## F5, Uncharacterized protein, Gallus gallus [A0A1D5P5L2]

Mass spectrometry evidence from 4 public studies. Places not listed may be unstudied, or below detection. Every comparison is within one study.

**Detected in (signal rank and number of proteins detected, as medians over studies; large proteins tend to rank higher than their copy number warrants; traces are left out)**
  blood plasma  no. 110 of 410 (2 studies, 100 to 110)

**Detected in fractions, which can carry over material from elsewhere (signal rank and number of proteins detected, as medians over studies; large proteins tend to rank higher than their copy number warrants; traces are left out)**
  egg yolk, extracellular vesicles  no. 150 of 490 (1 study)

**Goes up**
  severe necrotic enteritis vs control — blood plasma of broiler chickens — 1.7-fold (n=9)

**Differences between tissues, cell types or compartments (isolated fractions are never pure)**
  migrasomes (collagen) vs cell body — Gallus gallus embryo cells — 4.7-fold higher (n=3)